**CTTN SH3 domain-containing protein, Cavia porcellus**

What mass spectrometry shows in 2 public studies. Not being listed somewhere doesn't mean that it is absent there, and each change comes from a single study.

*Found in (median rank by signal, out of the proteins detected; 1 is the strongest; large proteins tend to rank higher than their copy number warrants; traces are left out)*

• sclera | #220 of 6100 (1 study)
• choroid | #380 of 6700 (1 study)
• retina | #550 of 6600 (1 study)

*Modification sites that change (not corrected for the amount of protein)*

• S418 phosphorylation (XP_003468377.1): left ventricle free wall of guinea pig hearts; aortic constriction plus isoproterenol heart failure vs sham control: 1.6-fold higher (n=4)
• S458 phosphorylation (XP_003468377.1): left ventricle free wall of guinea pig hearts; SB p38 inhibitor treatment vs no inhibitor, both in aortic constriction plus isoproterenol heart failure: 1.7-fold lower (n=4)